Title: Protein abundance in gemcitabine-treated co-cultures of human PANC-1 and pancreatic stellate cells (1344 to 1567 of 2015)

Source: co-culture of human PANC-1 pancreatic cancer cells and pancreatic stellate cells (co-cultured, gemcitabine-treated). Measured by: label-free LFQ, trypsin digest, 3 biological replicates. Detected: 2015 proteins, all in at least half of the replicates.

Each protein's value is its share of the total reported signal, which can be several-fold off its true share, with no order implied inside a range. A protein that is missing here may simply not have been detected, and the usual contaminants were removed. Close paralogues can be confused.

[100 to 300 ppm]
AASDHPPT – L-aminoadipate-semialdehyde dehydrogenase-phosphopantetheinyl transferase [Q9NRN7]
ABLIM1 – Actin-binding LIM protein 1 [O14639]
ADD1 – Alpha-adducin [P35611]
AHCYL1/AHCYL2 – S-adenosylhomocysteine hydrolase-like protein 1 [O43865]
AK3 – GTP:AMP phosphotransferase AK3, mitochondrial [Q9UIJ7]
AK6 – Adenylate kinase isoenzyme 6 [Q9Y3D8]
ATG16L1 – Autophagy-related protein 16-1 [Q676U5]
BAG6 – Large proline-rich protein BAG6 [P46379]
C1orf198 – Uncharacterized protein C1orf198 [Q9H425]
CAMK2D – Calcium/calmodulin-dependent protein kinase type II subunit delta [Q13557]
CD2AP – CD2-associated protein [Q9Y5K6]
CHID1 – Chitinase domain-containing protein 1 [Q9BWS9]
CHMP1A – Charged multivesicular body protein 1a [Q9HD42]
CLINT1 – Clathrin interactor 1 [Q14677]
CSNK2A1/CSNK2A3 – Casein kinase II subunit alpha [P68400]
CUL5 – Cullin-5 [Q93034]
CYFIP1 – Cytoplasmic FMR1-interacting protein 1 [Q7L576]
DDX42 – ATP-dependent RNA helicase DDX42 [Q86XP3]
DDX43 – Probable ATP-dependent RNA helicase DDX43 [Q9NXZ2]
DHX9 – ATP-dependent RNA helicase A [Q08211]
DNAJC7 – DnaJ homolog subfamily C member 7 [Q99615]
DNASE2 – Deoxyribonuclease-2-alpha [O00115]
ECHDC1 – Ethylmalonyl-CoA decarboxylase [Q9NTX5]
EDC4 – Enhancer of mRNA-decapping protein 4 [Q6P2E9]
ELAVL1 – ELAV-like protein 1 [Q15717]
EPDR1 – Mammalian ependymin-related protein 1 [Q9UM22]
EPS15 – Epidermal growth factor receptor substrate 15 [P42566]
EPS8L2 – Epidermal growth factor receptor kinase substrate 8-like protein 2 [Q9H6S3]
FBXO2 – F-box only protein 2 [Q9UK22]
FLYWCH2 – FLYWCH family member 2 [Q96CP2]
GGH – Gamma-glutamyl hydrolase [Q92820]
GPS1 – COP9 signalosome complex subunit 1 [Q13098]
GPX4 – Phospholipid hydroperoxide glutathione peroxidase GPX4 [P36969]
HIBCH – 3-hydroxyisobutyryl-CoA hydrolase, mitochondrial [Q6NVY1]
HMGN3 – High mobility group nucleosome-binding domain-containing protein 3 [Q15651]
HSPA4L – Heat shock 70 kDa protein 4L [O95757]
IK – Protein Red [Q13123]
KIF4A – Chromosome-associated kinesin KIF4A [O95239]
LACTB2 – Endoribonuclease LACTB2 [Q53H82]
LSM14A – Protein LSM14 homolog A [Q8ND56]
LSM8 – U6 snRNA-associated Sm-like protein LSm8 [O95777]
MAGOH/MAGOHB – Protein mago nashi homolog [P61326]
MRPL47 – Large ribosomal subunit protein uL29m [Q9HD33]
MRTFB/MRTFA – Myocardin-related transcription factor B [Q9ULH7]
MSH2 – DNA mismatch repair protein Msh2 [P43246]
MTHFD1L – Monofunctional C1-tetrahydrofolate synthase, mitochondrial [Q6UB35]
MTREX – Exosome RNA helicase MTR4 [P42285]
NAPG – Gamma-soluble NSF attachment protein [Q99747]
NHLRC2 – NHL repeat-containing protein 2 [Q8NBF2]
NMT1 – Glycylpeptide N-tetradecanoyltransferase 1 [P30419]
NQO2 – Ribosyldihydronicotinamide dehydrogenase [quinone] [P16083]
NTPCR – Cancer-related nucleoside-triphosphatase [Q9BSD7]
NUCB2 – Nucleobindin-2 [P80303]
OSTF1 – Osteoclast-stimulating factor 1 [Q92882]
PABPN1 – Polyadenylate-binding protein 2 [Q86U42]
PAF1 – RNA polymerase II-associated factor 1 homolog [Q8N7H5]
PCLAF – PCNA-associated factor [Q15004]
PCYT1A – Choline-phosphate cytidylyltransferase A [P49585]
PDHX – Pyruvate dehydrogenase protein X component, mitochondrial [O00330]
PFKM – ATP-dependent 6-phosphofructokinase, muscle type [P08237]
PIR – Pirin [O00625]
PITRM1 – Presequence protease, mitochondrial [Q5JRX3]
PLEKHG2 – Pleckstrin homology domain-containing family G member 2 [Q9H7P9]
PPFIBP1 – Liprin-beta-1 [Q86W92]
PPP2R1B – Serine/threonine-protein phosphatase 2A 65 kDa regulatory subunit A beta isoform [P30154]
PRKCA – Protein kinase C alpha type [P17252]
PRPF8 – Pre-mRNA-processing-splicing factor 8 [Q6P2Q9]
PSMB4 – Proteasome subunit beta type-4 [P28070]
PSMD5 – 26S proteasome non-ATPase regulatory subunit 5 [Q16401]
PSPC1 – Paraspeckle component 1 [Q8WXF1]
PYGL – Glycogen phosphorylase, liver form [P06737]
QKI – KH domain-containing RNA-binding protein QKI [Q96PU8]
RAB21 – Ras-related protein Rab-21 [Q9UL25]
RBM12 – RNA-binding protein 12 [Q9NTZ6]
RBMX – RNA-binding motif protein, X chromosome [P38159]
RNF126 – E3 ubiquitin-protein ligase RNF126 [Q9BV68]
RPAP3 – RNA polymerase II-associated protein 3 [Q9H6T3]
RPL30 – Large ribosomal subunit protein eL30 [P62888]
RPL36 – Large ribosomal subunit protein eL36 [Q9Y3U8]
SDF4 – 45 kDa calcium-binding protein [Q9BRK5]
SMARCE1 – SWI/SNF-related matrix-associated actin-dependent regulator of chromatin subfamily E member 1 [Q969G3]
SMC1A – Structural maintenance of chromosomes protein 1A [Q14683]
SQOR – Sulfide:quinone oxidoreductase, mitochondrial [Q9Y6N5]
STK26 – Serine/threonine-protein kinase 26 [Q9P289]
STUB1 – E3 ubiquitin-protein ligase CHIP [Q9UNE7]
SUCLA2 – Succinate--CoA ligase [ADP-forming] subunit beta, mitochondrial [Q9P2R7]
TACC2 – Transforming acidic coiled-coil-containing protein 2 [O95359]
TAF15 – TATA-binding protein-associated factor 2N [Q92804]
TBCD – Tubulin-specific chaperone D [Q9BTW9]
THUMPD1 – THUMP domain-containing protein 1 [Q9NXG2]
TIMM8A – Mitochondrial import inner membrane translocase subunit Tim8 A [O60220]
TNKS1BP1 – 182 kDa tankyrase-1-binding protein [Q9C0C2]
TPX2 – Targeting protein for Xklp2 [Q9ULW0]
TRMT10C – tRNA methyltransferase 10 homolog C [Q7L0Y3]
TSSC4 – U5 small nuclear ribonucleoprotein TSSC4 [Q9Y5U2]
TXNDC9 – Thioredoxin domain-containing protein 9 [O14530]
UBLCP1 – Ubiquitin-like domain-containing CTD phosphatase 1 [Q8WVY7]
UCHL5 – Ubiquitin carboxyl-terminal hydrolase isozyme L5 [Q9Y5K5]
VPS26A – Vacuolar protein sorting-associated protein 26A [O75436]
VPS26B – Vacuolar protein sorting-associated protein 26B [Q4G0F5]
ZC3H15 – Zinc finger CCCH domain-containing protein 15 [Q8WU90]

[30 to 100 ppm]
ACOT1/ACOT2 – Acyl-coenzyme A thioesterase 1 [Q86TX2]
AFAP1 – Actin filament-associated protein 1 [Q8N556]
AKT1S1 – Proline-rich AKT1 substrate 1 [Q96B36]
ALDH7A1 – Alpha-aminoadipic semialdehyde dehydrogenase [P49419]
ANPEP – Aminopeptidase N [P15144]
ARMC6 – Armadillo repeat-containing protein 6 [Q6NXE6]
ASPSCR1 – Tether containing UBX domain for GLUT4 [Q9BZE9]
ATL3 – Atlastin-3 [Q6DD88]
ATXN2 – Ataxin-2 [Q99700]
BRCC3 – Lys-63-specific deubiquitinase BRCC36 [P46736]
CHD4 – Chromodomain-helicase-DNA-binding protein 4 [Q14839]
CHMP3 – Charged multivesicular body protein 3 [Q9Y3E7]
CNPY3 – Protein canopy homolog 3 [Q9BT09]
COL1A2 – Collagen alpha-2(I) chain [P08123]
COPS3 – COP9 signalosome complex subunit 3 [Q9UNS2]
COPS6 – COP9 signalosome complex subunit 6 [Q7L5N1]
CPSF3 – Cleavage and polyadenylation specificity factor subunit 3 [Q9UKF6]
CTNNA1 – Catenin alpha-1 [P35221]
CTSC – Dipeptidyl peptidase 1 [P53634]
CUL3 – Cullin-3 [Q13618]
CYB5R3 – NADH-cytochrome b5 reductase 3 [P00387]
DCTN4 – Dynactin subunit 4 [Q9UJW0]
DNAAF5 – Dynein axonemal assembly factor 5 [Q86Y56]
DNAJC2 – DnaJ homolog subfamily C member 2 [Q99543]
DNPEP – Aspartyl aminopeptidase [Q9ULA0]
DNPH1 – 5-hydroxymethyl-dUMP N-hydrolase [O43598]
DPYSL3 – Dihydropyrimidinase-related protein 3 [Q14195]
DRG2 – Developmentally-regulated GTP-binding protein 2 [P55039]
ECI2 – Enoyl-CoA delta isomerase 2 [O75521]
ECPAS – Proteasome adapter and scaffold protein ECM29 [Q5VYK3]
EIF2B2 – Translation initiation factor eIF2B subunit beta [P49770]
EIF2B3 – Translation initiation factor eIF2B subunit gamma [Q9NR50]
EPS15L1 – Epidermal growth factor receptor substrate 15-like 1 [Q9UBC2]
ESYT1 – Extended synaptotagmin-1 [Q9BSJ8]
FTL – Ferritin light chain [P02792]
GALK1 – Galactokinase [P51570]
GCLC – Glutamate--cysteine ligase catalytic subunit [P48506]
GMPR2 – GMP reductase 2 [Q9P2T1]
GNG12 – Guanine nucleotide-binding protein G(I)/G(S)/G(O) subunit gamma-12 [Q9UBI6]
GTF2F1 – General transcription factor IIF subunit 1 [P35269]
HBS1L – HBS1-like protein [Q9Y450]
HP1BP3 – Heterochromatin protein 1-binding protein 3 [Q5SSJ5]
HS1BP3 – HCLS1-binding protein 3 [Q53T59]
IDH3B – Isocitrate dehydrogenase [NAD] subunit beta, mitochondrial [O43837]
IL18 – Interleukin-18 [Q14116]
INF2 – Inverted formin-2 [Q27J81]
ISOC1 – Isochorismatase domain-containing protein 1 [Q96CN7]
KPNA1 – Importin subunit alpha-5 [P52294]
LRRC59 – Leucine-rich repeat-containing protein 59 [Q96AG4]
LUC7L – Putative RNA-binding protein Luc7-like 1 [Q9NQ29]
LYPLA2 – Acyl-protein thioesterase 2 [O95372]
LYPLAL1 – Lysophospholipase-like protein 1 [Q5VWZ2]
MAP2K3 – Dual specificity mitogen-activated protein kinase kinase 3 [P46734]
MAPK3 – Mitogen-activated protein kinase 3 [P27361]
MAPRE2 – Microtubule-associated protein RP/EB family member 2 [Q15555]
MRPL15 – Large ribosomal subunit protein uL15m [Q9P015]
MRPS16 – Small ribosomal subunit protein bS16m [Q9Y3D3]
MSH6 – DNA mismatch repair protein Msh6 [P52701]
NAPA – Alpha-soluble NSF attachment protein [P54920]
NCKAP1 – Nck-associated protein 1 [Q9Y2A7]
NEK7 – Serine/threonine-protein kinase Nek7 [Q8TDX7]
NENF – Neudesin [Q9UMX5]
NIPSNAP3A – Protein NipSnap homolog 3A [Q9UFN0]
NMI – N-myc-interactor [Q13287]
NRBP1 – Nuclear receptor-binding protein [Q9UHY1]
NRDC – Nardilysin [O43847]
OGT – UDP-N-acetylglucosamine--peptide N-acetylglucosaminyltransferase 110 kDa subunit [O15294]
OXCT1 – Succinyl-CoA:3-ketoacid coenzyme A transferase 1, mitochondrial [P55809]
PAIP1 – Polyadenylate-binding protein-interacting protein 1 [Q9H074]
PALM2AKAP2 – PALM2-AKAP2 fusion protein [Q9Y2D5]
PBK – Lymphokine-activated killer T-cell-originated protein kinase [Q96KB5]
PDCD6 – Programmed cell death protein 6 [O75340]
PELO – Protein pelota homolog [Q9BRX2]
PIP4K2C – Phosphatidylinositol 5-phosphate 4-kinase type-2 gamma [Q8TBX8]
PLOD3 – Multifunctional procollagen lysine hydroxylase and glycosyltransferase LH3 [O60568]
POLR2A – DNA-directed RNA polymerase II subunit RPB1 [P24928]
POLR2E – DNA-directed RNA polymerases I, II, and III subunit RPABC1 [P19388]
PPP1R8 – Nuclear inhibitor of protein phosphatase 1 [Q12972]
PRKACB – cAMP-dependent protein kinase catalytic subunit beta [P22694]
PRPF40A – Pre-mRNA-processing factor 40 homolog A [O75400]
PRPF6 – Pre-mRNA-processing factor 6 [O94906]
PRRC2C – Protein PRRC2C [Q9Y520]
PTP4A2/PTP4A1 – Protein tyrosine phosphatase type IVA 2 [Q12974]
PUS1 – Pseudouridylate synthase 1 homolog [Q9Y606]
PUS7 – Pseudouridylate synthase 7 homolog [Q96PZ0]
PYM1 – Partner of Y14 and mago [Q9BRP8]
Q6ZSR9 – Uncharacterized protein FLJ45252
RAB35 – Ras-related protein Rab-35 [Q15286]
RBM4/RBM4B – RNA-binding protein 4 [Q9BWF3]
RMDN1 – Regulator of microtubule dynamics protein 1 [Q96DB5]
SAFB/SAFB2 – Scaffold attachment factor B1 [Q15424]
SKIC3 – Superkiller complex protein 3 [Q6PGP7]
SMARCB1 – SWI/SNF-related matrix-associated actin-dependent regulator of chromatin subfamily B member 1 [Q12824]
SMARCC1 – SWI/SNF complex subunit SMARCC1 [Q92922]
SNRNP40 – U5 small nuclear ribonucleoprotein 40 kDa protein [Q96DI7]
SNU13 – NHP2-like protein 1 [P55769]
SRSF11 – Serine/arginine-rich splicing factor 11 [Q05519]
SRSF6/SRSF5/SRSF4 – Serine/arginine-rich splicing factor 6 [Q13247]
STAT5B/STAT5A – Signal transducer and activator of transcription 5B [P51692]
SYAP1 – Synapse-associated protein 1 [Q96A49]
THOC1 – THO complex subunit 1 [Q96FV9]
THOP1 – Thimet oligopeptidase [P52888]
TIMM44 – Mitochondrial import inner membrane translocase subunit TIM44 [O43615]
TP53I3 – Quinone oxidoreductase PIG3 [Q53FA7]
TPP2 – Tripeptidyl-peptidase 2 [P29144]
TRIM21 – E3 ubiquitin-protein ligase TRIM21 [P19474]
TRIP13 – Pachytene checkpoint protein 2 homolog [Q15645]
TRMT1 – tRNA (guanine(26)-N(2))-dimethyltransferase [Q9NXH9]
UBA5 – Ubiquitin-like modifier-activating enzyme 5 [Q9GZZ9]
UBE2S – Ubiquitin-conjugating enzyme E2 S [Q16763]
UNC45A – Protein unc-45 homolog A [Q9H3U1]
UPF1 – Regulator of nonsense transcripts 1 [Q92900]
UPP1 – Uridine phosphorylase 1 [Q16831]
USP15 – Ubiquitin carboxyl-terminal hydrolase 15 [Q9Y4E8]
WBP11 – WW domain-binding protein 11 [Q9Y2W2]
WDR4 – tRNA (guanine-N(7)-)-methyltransferase non-catalytic subunit WDR4 [P57081]
WDR44 – WD repeat-containing protein 44 [Q5JSH3]
WDR5 – WD repeat-containing protein 5 [P61964]
XPNPEP1 – Xaa-Pro aminopeptidase 1 [Q9NQW7]
XRN2 – 5'-3' exoribonuclease 2 [Q9H0D6]
YARS2 – Tyrosine--tRNA ligase, mitochondrial [Q9Y2Z4]
YTHDF2 – YTH domain-containing family protein 2 [Q9Y5A9]
ZC3HAV1L – Zinc finger CCCH-type antiviral protein 1-like [Q96H79]